Uncharacterized protein (BRDT), Gallus gallus

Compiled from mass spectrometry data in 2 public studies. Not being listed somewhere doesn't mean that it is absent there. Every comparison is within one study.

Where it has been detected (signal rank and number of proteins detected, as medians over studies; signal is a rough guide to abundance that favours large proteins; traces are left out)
  DT40 cells | #1600 of 6100 (1 study)

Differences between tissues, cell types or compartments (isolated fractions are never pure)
  Gallus gallus embryo cells | migrasomes (collagen) vs cell body | 1.8x lower (n=3)
  Gallus gallus embryo cells | migrasomes (trypsin) vs cell body | 1.7x lower (n=2)